**Whole-cell proteome of budding yeast expressing wild-type 1POK-YFP from a low-copy plasmid (1 to 508 of 3559)**

Budding yeast cells expressed a YFP fusion of the bacterial homomeric protein 1POK from a low-copy plasmid. This wild-type fusion serves as the reference for mutants that either form filaments of folded protein or misfold into aggregates. Whole cells were lysed in SDS and analysed by label-free shotgun proteomics.

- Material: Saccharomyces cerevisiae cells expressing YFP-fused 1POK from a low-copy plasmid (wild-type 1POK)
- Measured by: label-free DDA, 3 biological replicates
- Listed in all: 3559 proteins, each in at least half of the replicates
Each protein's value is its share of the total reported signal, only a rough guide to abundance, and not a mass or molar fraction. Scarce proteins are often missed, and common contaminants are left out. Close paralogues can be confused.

rank	symbol	protein	amount (ppm)
1	PDC1	Pyruvate decarboxylase isozyme 1	25000
2	PGK1	Phosphoglycerate kinase	17000
3	EFT1	Elongation factor 2	15000
4	ENO2	Enolase 2	14000
5	RPS27A	Small ribosomal subunit protein eS27A	10000
6	RPS4A	Small ribosomal subunit protein eS4A	10000
7	TDH3	Glyceraldehyde-3-phosphate dehydrogenase 3	9500
8	RPP0	Large ribosomal subunit protein uL10	9000
9	RPS17A	Small ribosomal subunit protein eS17A	8900
10	MET6	5-methyltetrahydropteroyltriglutamate--homocysteine methyltransferase	8400
11	CDC19	Pyruvate kinase 1	8300
12	RPS3	Small ribosomal subunit protein uS3	7200
13	TEF1	Elongation factor 1-alpha	6600
14	TPI1	Triosephosphate isomerase	6200
15	ACT1	Actin	5900
16	ADH1	Alcohol dehydrogenase 1	5900
17	RPS13	Small ribosomal subunit protein uS15	5900
18	RPS16A	Small ribosomal subunit protein uS9A	5800
19	RPS12	Small ribosomal subunit protein eS12	5800
20	RPS7A	Small ribosomal subunit protein eS7A	5700
21	RPL20A	Large ribosomal subunit protein eL20A	5700
22	SSZ1	Ribosome-associated complex subunit SSZ1	5600
23	RPL12A	Large ribosomal subunit protein uL11A	5500
24	ASC1	Small ribosomal subunit protein RACK1	5400
25	RPS19A	Small ribosomal subunit protein eS19A	5200
26	RPS25B	Small ribosomal subunit protein eS25B	5000
27	HHF1	Histone H4	4900
28	RPL2A	Large ribosomal subunit protein uL2A	4800
29	RPP1A	Large ribosomal subunit protein P1A	4800
30	RPS5	Small ribosomal subunit protein uS7	4700
31	ALD6	Magnesium-activated aldehyde dehydrogenase, cytosolic	4700
32	FAS2	Fatty acid synthase subunit alpha	4600
33	RPL10	Large ribosomal subunit protein uL16	4600
34	GPM1	Phosphoglycerate mutase 1	4500
35	HSP60	Heat shock protein 60, mitochondrial	4300
36	VMA1	V-type proton ATPase catalytic subunit A	4000
37	FAS1	Fatty acid synthase subunit beta	3900
38	ALA1	Alanine--tRNA ligase, mitochondrial	3800
39	PAB1	Polyadenylate-binding protein, cytoplasmic and nuclear	3600
40	URA2	Multifunctional protein URA2	3600
41	PDI1	Protein disulfide-isomerase	3500
42	RPL35A	Large ribosomal subunit protein uL29A	3400
43	VMA2	V-type proton ATPase subunit B	3400
44	YEF3	Elongation factor 3A	3300
45	SSE1	Heat shock protein homolog SSE1	3300
46	RPL27A	Large ribosomal subunit protein eL27A	3300
47	TIF1	ATP-dependent RNA helicase eIF4A	3200
48	TAL1	Transaldolase	3200
49	SAH1	Adenosylhomocysteinase	3100
50	SOD1	Superoxide dismutase [Cu-Zn]	3100
51	SEC53	Phosphomannomutase	3100
52	RPS24A	Small ribosomal subunit protein eS24A	3000
53	TSA1	Peroxiredoxin TSA1	3000
54	ATP1	ATP synthase subunit alpha, mitochondrial	3000
55	PGI1	Glucose-6-phosphate isomerase	3000
56	LEU1	3-isopropylmalate dehydratase	2900
57	KAP123	Importin subunit beta-4	2900
58	ACC1	Acetyl-CoA carboxylase	2900
59	GND1	6-phosphogluconate dehydrogenase, decarboxylating 1	2900
60	CYS4	Cystathionine beta-synthase	2800
61	TKL1	Transketolase 1	2700
62	FPR1	FK506-binding protein 1	2700
63	ENO1	Enolase 1	2600
64	RPL5	Large ribosomal subunit protein uL18	2600
65	49/69/298_1pok-wt		2600
66	PFK2	ATP-dependent 6-phosphofructokinase subunit beta	2600
67	HSC82	ATP-dependent molecular chaperone HSC82	2600
68	RPL28	Large ribosomal subunit protein uL15	2500
69	POR1	Non-selective voltage-gated ion channel 1	2500
70	THR4	Threonine synthase	2500
71	SHM2	Serine hydroxymethyltransferase, cytosolic	2500
72	HOM6	Homoserine dehydrogenase	2500
73	RPS7B	Small ribosomal subunit protein eS7B	2500
74	HXK2	Hexokinase-2	2500
75	VAS1	Valine--tRNA ligase, mitochondrial	2400
76	RPS18A	Small ribosomal subunit protein uS13A	2400
77	AHP1	Peroxiredoxin AHP1	2400
78	GUS1	Glutamate--tRNA ligase, cytoplasmic	2300
79	RPL11A	Large ribosomal subunit protein uL5A	2300
80	PFK1	ATP-dependent 6-phosphofructokinase subunit alpha	2200
81	RPS23A	Small ribosomal subunit protein uS12A	2200
82	RPS29A	Small ribosomal subunit protein uS14A	2200
83	SCP160	Protein SCP160	2200
84	RPL1A	Large ribosomal subunit protein uL1A	2200
85	ERG10	Acetyl-CoA acetyltransferase	2200
86	ATP2	ATP synthase subunit beta, mitochondrial	2200
87	ZEO1	Protein ZEO1	2100
88	ILS1	Isoleucine--tRNA ligase, cytoplasmic	2100
89	RPS6A	Small ribosomal subunit protein eS6A	2100
90	GCN1	eIF-2-alpha kinase activator GCN1	2100
91	TEF4	Elongation factor 1-gamma 2	2100
92	RPS2	Small ribosomal subunit protein uS5	2000
93	ILV5	Ketol-acid reductoisomerase, mitochondrial	2000
94	48_YFP		2000
95	GDH1	NADP-specific glutamate dehydrogenase 1	2000
96	DED1	ATP-dependent RNA helicase DED1	2000
97	RPS14B	Small ribosomal subunit protein uS11B	2000
98	RPS8A	Small ribosomal subunit protein eS8A	2000
99	HSP104	Heat shock protein 104	2000
100	GLY1	Low specificity L-threonine aldolase	1900
101	SSA2	Heat shock protein SSA2	1900
102	RPL3	Large ribosomal subunit protein uL3	1900
103	SIS1	Protein SIS1	1900
104	STI1	Heat shock protein STI1	1900
105	SES1	Serine--tRNA ligase, cytoplasmic	1800
106	BGL2	Glucan 1,3-beta-glucosidase	1800
107	RPS20	Small ribosomal subunit protein uS10	1800
108	CPR1	Peptidyl-prolyl cis-trans isomerase	1800
109	SUB2	ATP-dependent RNA helicase SUB2	1800
110	CDC60	Leucine--tRNA ligase, cytoplasmic	1800
111	SAR1	Small COPII coat GTPase SAR1	1700
112	CHC1	Clathrin heavy chain	1700
113	OLA1	Obg-like ATPase 1	1700
114	HSP10	10 kDa heat shock protein, mitochondrial	1700
115	FRS1	Phenylalanine--tRNA ligase beta subunit	1700
116	ERG13	Hydroxymethylglutaryl-CoA synthase	1700
117	NIP1	Eukaryotic translation initiation factor 3 subunit C	1700
118	CYS3	Cystathionine gamma-lyase	1700
119	GRS1	Glycine--tRNA ligase 1, mitochondrial	1700
120	ACS2	Acetyl-coenzyme A synthetase 2	1700
121	OYE2	NADPH dehydrogenase 2	1600
122	RPL18A	Large ribosomal subunit protein eL18A	1600
123	TRX2	Thioredoxin-2	1600
124	KAR2	Endoplasmic reticulum chaperone BiP	1600
125	RPL17A	Large ribosomal subunit protein uL22A	1600
126	VMA5	V-type proton ATPase subunit C	1600
127	LSP1	Sphingolipid long chain base-responsive protein LSP1	1600
128	GLN4	Glutamine--tRNA ligase	1500
129	ADE6	Phosphoribosylformylglycinamidine synthase	1500
130	RPN1	26S proteasome regulatory subunit RPN1	1500
131	CDC48	Cell division control protein 48	1500
132	RPL8B	Large ribosomal subunit protein eL8B	1500
133	KRS1	Lysine--tRNA ligase, cytoplasmic	1500
134	UBA1	Ubiquitin-activating enzyme E1 1	1500
135	RPL16B	Large ribosomal subunit protein uL13B	1500
136	MET17	Homocysteine/cysteine synthase	1500
137	TMA19	Translationally-controlled tumor protein homolog	1500
138	TDH1	Glyceraldehyde-3-phosphate dehydrogenase 1	1500
139	ARO1	Pentafunctional AROM polypeptide	1500
140	RPL32	Large ribosomal subunit protein eL32	1500
141	PRO2	Gamma-glutamyl phosphate reductase	1400
142	RPL23A	Large ribosomal subunit protein uL14A	1400
143	ILV2	Acetolactate synthase catalytic subunit, mitochondrial	1400
144	PSA1	Mannose-1-phosphate guanyltransferase	1400
145	VPS1	Vacuolar protein sorting-associated protein 1	1400
146	RPG1	Eukaryotic translation initiation factor 3 subunit A	1400
147	RPS1B	Small ribosomal subunit protein eS1B	1400
148	CLU1	Clustered mitochondria protein 1	1400
149	ADO1	Adenosine kinase	1400
150	ERG20	Farnesyl pyrophosphate synthase	1400
151	EGD2	Nascent polypeptide-associated complex subunit alpha	1400
152	NSR1	Nuclear localization sequence-binding protein	1300
153	CAR2	Ornithine aminotransferase	1300
154	EFB1	Elongation factor 1-beta	1300
155	BFR1	Nuclear segregation protein BFR1	1300
156	NEW1	[NU+] prion formation protein 1	1300
157	WTM1	Transcriptional modulator WTM1	1200
158	MIR1	Mitochondrial phosphate carrier protein	1200
159	MMF1	Protein MMF1, mitochondrial	1200
160	TCP1	T-complex protein 1 subunit alpha	1200
161	TRX1	Thioredoxin-1	1200
162	SUP45	Eukaryotic peptide chain release factor subunit 1	1200
163	PHO88	SRP-independent targeting protein 3	1200
164	GPP1	Glycerol-1-phosphate phosphohydrolase 1	1200
165	RPL38	Large ribosomal subunit protein eL38	1200
166	ARO8	Aromatic/aminoadipate aminotransferase 1	1200
167	CPA2	Carbamoyl phosphate synthase arginine-specific large chain	1200
168	NOP56	Nucleolar protein 56	1200
169	ARG4	Argininosuccinate lyase	1100
170	GUA1	GMP synthase [glutamine-hydrolyzing]	1100
171	ADK1	Adenylate kinase	1100
172	ADE3	C-1-tetrahydrofolate synthase, cytoplasmic	1100
173	RPS22A	Small ribosomal subunit protein uS8A	1100
174	TRP5	Tryptophan synthase	1100
175	SSA1	Heat shock protein SSA1	1100
176	APE2	Aminopeptidase 2, mitochondrial	1100
177	TYS1	Tyrosine--tRNA ligase, cytoplasmic	1100
178	RPS29B	Small ribosomal subunit protein uS14B	1100
179	YMR226C	NADP-dependent 3-hydroxy acid dehydrogenase	1100
180	HSP26	Heat shock protein 26	1100
181	TPM1	Tropomyosin-1	1100
182	ADE57	Bifunctional purine biosynthetic protein ADE5,7	1100
183	YDR341C	Arginine--tRNA ligase, cytoplasmic	1100
184	IPP1	Inorganic pyrophosphatase	1000
185	RPL26B	Large ribosomal subunit protein uL24B	1000
186	YHR020W	Putative proline--tRNA ligase YHR020W	1000
187	BAT1	Branched-chain-amino-acid aminotransferase, mitochondrial	1000
188	QCR2	Cytochrome b-c1 complex subunit 2, mitochondrial	1000
189	SEC23	Protein transport protein SEC23	1000
190	PIL1	Sphingolipid long chain base-responsive protein PIL1	1000
191	COR1	Cytochrome b-c1 complex subunit 1, mitochondrial	1000
192	RPL6A	Large ribosomal subunit protein eL6A	1000
193	GVP36	Protein GVP36	990
194	CPR6	Peptidyl-prolyl cis-trans isomerase CPR6	970
195	RRP5	rRNA biogenesis protein RRP5	970
196	VTC4	Vacuolar transporter chaperone complex subunit 4	960
197	RPS11A	Small ribosomal subunit protein uS17A	960
198	SAM2	S-adenosylmethionine synthase 2	940
199	COF1	Cofilin	940
200	YDL124W	NADPH-dependent alpha-keto amide reductase	940
201	MBF1	Multiprotein-bridging factor 1	930
202	GLT1	Glutamate synthase [NADH]	930
203	CCT7	T-complex protein 1 subunit eta	930
204	ADE13	Adenylosuccinate lyase	930
205	CCT2	T-complex protein 1 subunit beta	920
206	ADH3	Alcohol dehydrogenase 3, mitochondrial	920
207	RPN2	26S proteasome regulatory subunit RPN2	920
208	MES1	Methionine--tRNA ligase, cytoplasmic	920
209	APA1	Protein APA1	920
210	PET9	ADP,ATP carrier protein 2	910
211	CCT8	T-complex protein 1 subunit theta	910
212	SEC21	Coatomer subunit gamma	910
213	ATP5	ATP synthase subunit 5, mitochondrial	910
214	RPL16A	Large ribosomal subunit protein uL13A	900
215	PMA1	Plasma membrane ATPase 1	900
216	DAK1	Dihydroxyacetone kinase 1	900
217	APT1	Adenine phosphoribosyltransferase 1	900
218	MDH1	Malate dehydrogenase, mitochondrial	890
219	SAC6	Fimbrin	880
220	ADE12	Adenylosuccinate synthetase	870
221	FBA1	Fructose-bisphosphate aldolase	870
222	SSC1	Import motor subunit, mitochondrial	870
223	LIA1	Deoxyhypusine hydroxylase	870
224	IDP1	Isocitrate dehydrogenase [NADP], mitochondrial	860
225	UGP1	UTP--glucose-1-phosphate uridylyltransferase	850
226	THR1	Homoserine kinase	840
227	DPS1	Aspartate--tRNA ligase, cytoplasmic	840
228	PMI40	Mannose-6-phosphate isomerase	840
229	AAT2	Aspartate aminotransferase, cytoplasmic	840
230	POL30	Proliferating cell nuclear antigen	830
231	RNR4	Ribonucleoside-diphosphate reductase small chain 2	830
232	MDN1	Midasin	830
233	RPL25	Large ribosomal subunit protein uL23	820
234	ILV3	Dihydroxy-acid dehydratase, mitochondrial	820
235	YNL247W	Cysteine--tRNA ligase	800
236	PDA1	Pyruvate dehydrogenase E1 component subunit alpha, mitochondrial	800
237	STM1	Suppressor protein STM1	800
238	FUR1	Uracil phosphoribosyltransferase	800
239	RPL30	Large ribosomal subunit protein eL30	790
240	VTC3	Vacuolar transporter chaperone 3 complex subunit 3	790
241	ATP3	ATP synthase subunit gamma, mitochondrial	790
242	YDJ1	Mitochondrial protein import protein MAS5	780
243	GUK1	Guanylate kinase	780
244	ASN2	Asparagine synthetase [glutamine-hydrolyzing] 2	780
245	ILV1	Threonine dehydratase, mitochondrial	780
246	PRE5	Proteasome subunit alpha type-6	770
247	VMA4	V-type proton ATPase subunit E	770
248	HOM2	Aspartate-semialdehyde dehydrogenase	770
249	NCP1	NADPH--cytochrome P450 reductase	770
250	SGT2	Small glutamine-rich tetratricopeptide repeat-containing protein 2	770
251	VMA13	V-type proton ATPase subunit H	770
252	DED81	Asparagine--tRNA ligase, cytoplasmic	760
253	GET3	ATPase GET3	760
254	ZWF1	Glucose-6-phosphate 1-dehydrogenase	760
255	HSP82	ATP-dependent molecular chaperone HSP82	750
256	RPL19A	Large ribosomal subunit protein eL19A	750
257	PDB1	Pyruvate dehydrogenase E1 component subunit beta, mitochondrial	740
258	GLK1	Glucokinase-1	740
259	RPN9	26S proteasome regulatory subunit RPN9	740
260	SEC13	Protein transport protein SEC13	740
261	BMH1	Protein BMH1	740
262	XRN1	5'-3' exoribonuclease 1	730
263	SHM1	Serine hydroxymethyltransferase, mitochondrial	730
264	ADE1	Phosphoribosylaminoimidazole-succinocarboxamide synthase	730
265	HIS4	Histidine biosynthesis trifunctional protein	730
266	TIF34	Eukaryotic translation initiation factor 3 subunit I	730
267	SER1	Phosphoserine aminotransferase	730
268	HMF1	Protein HMF1	730
269	DBP2	ATP-dependent RNA helicase DBP2	720
270	ARB1	ABC transporter ATP-binding protein ARB1	710
271	CCT3	T-complex protein 1 subunit gamma	710
272	SAM1	S-adenosylmethionine synthase 1	710
273	HRI1	Protein HRI1	710
274	NOP1	rRNA 2'-O-methyltransferase fibrillarin	700
275	GCN20	Protein GCN20	690
276	PAA1	Polyamine N-acetyltransferase 1	690
277	TIF3	Eukaryotic translation initiation factor 4B	690
278	RPA190	DNA-directed RNA polymerase I subunit RPA190	680
279	SEC31	Protein transport protein SEC31	680
280	PEP4	Saccharopepsin	680
281	URA1	Dihydroorotate dehydrogenase (fumarate)	680
282	HXK1	Hexokinase-1	680
283	RPS1A	Small ribosomal subunit protein eS1A	680
284	FRS2	Phenylalanine--tRNA ligase alpha subunit	670
285	SEC14	SEC14 cytosolic factor	670
286	SNU13	13 kDa ribonucleoprotein-associated protein	670
287	LEU4	2-isopropylmalate synthase	670
288	RPL22A	Large ribosomal subunit protein eL22A	670
289	THS1	Threonine--tRNA ligase, cytoplasmic	660
290	HHT1	Histone H3	660
291	YNK1	Nucleoside diphosphate kinase	660
292	DBP5	ATP-dependent RNA helicase DBP5	660
293	ARG7	Arginine biosynthesis bifunctional protein ArgJ, mitochondrial	660
294	YHB1	Flavohemoprotein	660
295	FAA1	Long-chain-fatty-acid--CoA ligase 1	660
296	RPP2B	Large ribosomal subunit protein P2B	650
297	PRT1	Eukaryotic translation initiation factor 3 subunit B	650
298	LAT1	Dihydrolipoyllysine-residue acetyltransferase component of pyruvate dehydrogenase complex, mitochondrial	650
299	RLI1	Translation initiation factor RLI1	650
300	CRM1	Exportin-1	650
301	CDC33	Eukaryotic translation initiation factor 4E	640
302	NPT1	Nicotinate phosphoribosyltransferase	640
303	SEC7	ADP-ribosylation factor guanine nucleotide-exchange factor SEC7	640
304	SPE3	Spermidine synthase SPE3	640
305	RPO21	DNA-directed RNA polymerase II subunit RPB1	640
306	RPL17B	Large ribosomal subunit protein uL22B	640
307	VTC2	Vacuolar transporter chaperone complex subunit 2	640
308	LSC1	Succinate--CoA ligase [ADP-forming] subunit alpha, mitochondrial	640
309	NCL1	Multisite-specific tRNA:(cytosine-C(5))-methyltransferase	630
310	DUG1	Cys-Gly metallodipeptidase DUG1	630
311	HNT1	Adenosine 5'-monophosphoramidase HNT1	630
312	DPM1	Dolichol-phosphate mannosyltransferase	630
313	RNA1	Ran GTPase-activating protein 1	630
314	SFB3	SED5-binding protein 3	630
315	MLC1	Myosin light chain 1	630
316	HIS1	ATP phosphoribosyltransferase	630
317	ASN1	Asparagine synthetase [glutamine-hydrolyzing] 1	630
318	RPB2	DNA-directed RNA polymerase II subunit RPB2	630
319	RPL43A	Large ribosomal subunit protein eL43A	620
320	TOM70	Mitochondrial import receptor subunit TOM70	620
321	TUB2	Tubulin beta chain	620
322	FUN12	Eukaryotic translation initiation factor 5B	620
323	TOM40	Mitochondrial import receptor subunit TOM40	620
324	RPC40	DNA-directed RNA polymerases I and III subunit RPAC1	610
325	KES1	Oxysterol-binding protein homolog 4	610
326	SEC27	Coatomer subunit beta'	610
327	RPL26A	Large ribosomal subunit protein uL24A	610
328	ADH4	Alcohol dehydrogenase 4	610
329	AAH1	Adenine deaminase	610
330	URA7	CTP synthase 1	600
331	ZUO1	Zuotin	600
332	EDE1	EH domain-containing and endocytosis protein 1	590
333	ATP4	ATP synthase subunit 4, mitochondrial	590
334	MDH3	Malate dehydrogenase, peroxisomal	590
335	CAM1	Elongation factor 1-gamma 1	590
336	HIS7	Imidazole glycerol phosphate synthase hisHF	590
337	ERG9	Squalene synthase ERG9	590
338	SRV2	Adenylyl cyclase-associated protein	590
339	RPL36B	Large ribosomal subunit protein eL36B	590
340	ALD5	Aldehyde dehydrogenase 5, mitochondrial	590
341	RPT3	26S proteasome regulatory subunit 6B homolog	580
342	ALD4	Potassium-activated aldehyde dehydrogenase, mitochondrial	570
343	SCS2	Vesicle-associated membrane protein-associated protein SCS2	570
344	RPP2A	Large ribosomal subunit protein P2A	570
345	CBR1	NADH-cytochrome b5 reductase 1	570
346	SMT3	Ubiquitin-like protein SMT3	560
347	LYS12	Homoisocitrate dehydrogenase, mitochondrial	560
348	ADE17	Bifunctional purine biosynthesis protein ADE17	560
349	VPH1	V-type proton ATPase subunit a, vacuolar isoform	560
350	RPT1	26S proteasome regulatory subunit 7 homolog	560
351	TRP2	Anthranilate synthase component 1	550
352	ARC1	tRNA-aminoacylation cofactor ARC1	550
353	CCT6	T-complex protein 1 subunit zeta	550
354	NPL3	Serine/arginine (SR)-type shuttling mRNA binding protein NPL3	550
355	TRR1	Thioredoxin reductase 1	550
356	LPD1	Dihydrolipoyl dehydrogenase, mitochondrial	550
357	ADE16	Bifunctional purine biosynthesis protein ADE16	550
358	CCT4	T-complex protein 1 subunit delta	550
359	PHB1	Prohibitin-1	540
360	ARA1	D-arabinose dehydrogenase [NAD(P)+] heavy chain	540
361	ABF2	ARS-binding factor 2, mitochondrial	540
362	KGD1	2-oxoglutarate dehydrogenase, mitochondrial	540
363	RPN7	26S proteasome regulatory subunit RPN7	540
364	LYS9	Saccharopine dehydrogenase [NADP(+), L-glutamate-forming]	540
365	TPS1	Alpha,alpha-trehalose-phosphate synthase [UDP-forming] 56 kDa subunit	530
366	NOP58	Nucleolar protein 58	530
367	DYS1	Deoxyhypusine synthase	530
368	ACO1	Aconitate hydratase, mitochondrial	530
369	RPN11	Ubiquitin carboxyl-terminal hydrolase RPN11	530
370	RVB2	RuvB-like protein 2	530
371	DUR1,2	Urea amidolyase	530
372	GCD11	Eukaryotic translation initiation factor 2 subunit gamma	530
373	GFA1	Glutamine--fructose-6-phosphate aminotransferase [isomerizing]	530
374	YIP3	Prenylated Rab acceptor 1	520
375	RPL6B	Large ribosomal subunit protein eL6B	520
376	WRS1	Tryptophan--tRNA ligase, cytoplasmic	520
377	SUI2	Eukaryotic translation initiation factor 2 subunit alpha	510
378	SXM1	Importin beta SMX1	510
379	RRP12	Ribosomal RNA-processing protein 12	510
380	IMD3	Inosine-5'-monophosphate dehydrogenase 3	510
381	RPN12	26S proteasome regulatory subunit RPN12	510
382	FES1	Hsp70 nucleotide exchange factor FES1	510
383	ECM29	Proteasome component ECM29	510
384	HTS1	Histidine--tRNA ligase, mitochondrial	500
385	PGM2	Phosphoglucomutase 2	500
386	EXG1	Glucan 1,3-beta-glucosidase I/II	500
387	SCL1	Proteasome subunit alpha type-1	500
388	YRB1	Ran-specific GTPase-activating protein 1	500
389	MIS1	C-1-tetrahydrofolate synthase, mitochondrial	500
390	RSP5	E3 ubiquitin-protein ligase RSP5	490
391	RPT6	26S proteasome regulatory subunit 8 homolog	490
392	YMR099C	Glucose-6-phosphate 1-epimerase	490
393	MRP8	Uncharacterized protein MRP8	490
394	TIF5	Eukaryotic translation initiation factor 5	490
395	GRX1	Glutaredoxin-1	490
396	RPL37A	Large ribosomal subunit protein eL37A	480
397	SPT16	FACT complex subunit SPT16	480
398	KAP95	Importin subunit beta-1	480
399	RAD23	UV excision repair protein RAD23	480
400	ALO1	D-arabinono-1,4-lactone oxidase	470
401	HCR1	Eukaryotic translation initiation factor 3 subunit J	470
402	TCB3	Tricalbin-3	470
403	YPR1	Aldehyde reductase YPR1	470
404	MGE1	GrpE protein homolog, mitochondrial	470
405	SFM1	Protein arginine N-methyltransferase SFM1	470
406	SPT6	Transcription elongation factor SPT6	470
407	PRP43	Pre-mRNA-splicing factor ATP-dependent RNA helicase PRP43	470
408	NAP1	Nucleosome assembly protein	470
409	SSS1	Protein transport protein SSS1	460
410	GRE3	NADPH-dependent aldose reductase GRE3	460
411	CCT5	T-complex protein 1 subunit epsilon	460
412	GPH1	Glycogen phosphorylase	460
413	IKI3	Elongator complex protein 1	460
414	PSE1	Importin subunit beta-3	450
415	CRN1	Coronin-like protein	450
416	YKT6	Synaptobrevin homolog YKT6	450
417	FRD1	Fumarate reductase 1	450
418	APE3	Aminopeptidase Y	450
419	CDC3	Cell division control protein 3	450
420	ABP1	Actin-binding protein	450
421	IDH1	Isocitrate dehydrogenase [NAD] subunit 1, mitochondrial	450
422	RPT5	26S proteasome regulatory subunit 6A	440
423	RPN5	26S proteasome regulatory subunit RPN5	440
424	SEC26	Coatomer subunit beta	440
425	ARO4	Phospho-2-dehydro-3-deoxyheptonate aldolase, tyrosine-inhibited	440
426	MVD1	Diphosphomevalonate decarboxylase	440
427	TSL1	Trehalose synthase complex regulatory subunit TSL1	440
428	FUM1	Fumarate hydratase, mitochondrial	440
429	YGR130C	Uncharacterized protein YGR130C	440
430	PST2	Protoplast secreted protein 2	440
431	UTP10	U3 small nucleolar RNA-associated protein 10	430
432	HSP12	12 kDa heat shock protein	430
433	PRX1	Peroxiredoxin PRX1, mitochondrial	430
434	MYO2	Myosin-2	430
435	PRE9	Proteasome subunit alpha type-3	430
436	RVS161	Reduced viability upon starvation protein 161	430
437	RPS28B	Small ribosomal subunit protein eS28B	430
438	NUM1	Nuclear migration protein NUM1	430
439	CHA1	Catabolic L-serine/threonine dehydratase	430
440	CDC37	Hsp90 co-chaperone Cdc37	430
441	ADE2	Phosphoribosylaminoimidazole carboxylase	430
442	USO1	Intracellular protein transport protein USO1	420
443	EIS1	Eisosome protein 1	420
444	YLR179C	Uncharacterized protein YLR179C	420
445	SOL3	6-phosphogluconolactonase 3	420
446	ERG6	Sterol 24-C-methyltransferase ERG6	410
447	ZPR1	Zinc finger chaperone ZPR1	410
448	SLA2	Protein SLA2	410
449	HEM15	Ferrochelatase, mitochondrial	410
450	SAC1	Phosphatidylinositol-3-phosphatase SAC1	410
451	OST1	Dolichyl-diphosphooligosaccharide--protein glycosyltransferase subunit 1	410
452	YPL225W	Protein PBDC1 homolog	410
453	CSE1	Importin alpha re-exporter	410
454	HSP78	Heat shock protein 78, mitochondrial	410
455	MNP1	Large ribosomal subunit protein bL12m	410
456	ARG1	Argininosuccinate synthase	410
457	URB1	Nucleolar pre-ribosomal-associated protein 1	400
458	SRP1	Importin subunit alpha	400
459	LSC2	Succinate--CoA ligase [ADP-forming] subunit beta, mitochondrial	400
460	RNR1	Ribonucleoside-diphosphate reductase large chain 1	400
461	SUI3	Eukaryotic translation initiation factor 2 subunit beta	400
462	DHH1	ATP-dependent RNA helicase DHH1	400
463	VMA6	V-type proton ATPase subunit d	400
464	PYP1	Polyol phosphate phosphatase PYP1	400
465	SBP1	Single-stranded nucleic acid-binding protein	390
466	ARP3	Actin-related protein 3	390
467	NHP2	H/ACA ribonucleoprotein complex subunit NHP2	390
468	GCV3	Glycine cleavage system H protein, mitochondrial	390
469	PUP2	Proteasome subunit alpha type-5	390
470	AIM9	Altered inheritance of mitochondria protein 9, mitochondrial	390
471	GLN1	Glutamine synthetase	390
472	RVB1	RuvB-like protein 1	390
473	URA5	Orotate phosphoribosyltransferase 1	390
474	YOL098C	Uncharacterized protein YOL098C	390
475	PHB2	Prohibitin-2	390
476	SEC24	Protein transport protein SEC24	390
477	TRP3	Multifunctional tryptophan biosynthesis protein	380
478	CKA2	Casein kinase II subunit alpha'	380
479	CUB1	Cu(2+) suppressing and bleomycin sensitive protein 1	380
480	PAN5	2-dehydropantoate 2-reductase	380
481	EMI2	Putative glucokinase-2	380
482	RNR2	Ribonucleoside-diphosphate reductase small chain 1	380
483	POB3	FACT complex subunit POB3	380
484	BBC1	Myosin tail region-interacting protein MTI1	380
485	RPT2	26S proteasome regulatory subunit 4 homolog	380
486	SPT5	Transcription elongation factor SPT5	380
487	SPA2	Protein SPA2	380
488	SUP35	Eukaryotic peptide chain release factor GTP-binding subunit	370
489	VPS13	Intermembrane lipid transfer protein VPS13	370
490	PRD1	Saccharolysin	370
491	SPF1	Endoplasmic reticulum transmembrane helix translocase	370
492	CAR1	Arginase	370
493	SEC18	Vesicular-fusion protein SEC18	370
494	STO1	Nuclear cap-binding protein complex subunit 1	370
495	PIM1	Lon protease homolog, mitochondrial	370
496	LAP3	Cysteine proteinase 1, mitochondrial	370
497	KTR1	Alpha-1,2 mannosyltransferase KTR1	360
498	RPS15	Small ribosomal subunit protein uS19	360
499	RPL4A	Large ribosomal subunit protein uL4A	360
500	SEC16	COPII coat assembly protein SEC16	360
501	ETR1	Enoyl-[acyl-carrier-protein] reductase, mitochondrial	360
502	ARO2	Chorismate synthase ARO2	360
503	IDH2	Isocitrate dehydrogenase [NAD] subunit 2, mitochondrial	360
504	YRA1	RNA annealing protein YRA1	360
505	RIB3	3,4-dihydroxy-2-butanone 4-phosphate synthase	360
506	ZPS1	Protein ZPS1	360
507	COP1	Coatomer subunit alpha	350
508	PWP1	Periodic tryptophan protein 1	350

The most abundant proteins are glycolytic enzymes, translation factors and ribosomal proteins. Subunits of the vacuolar proton ATPase and both chains of fatty acid synthase also rank high.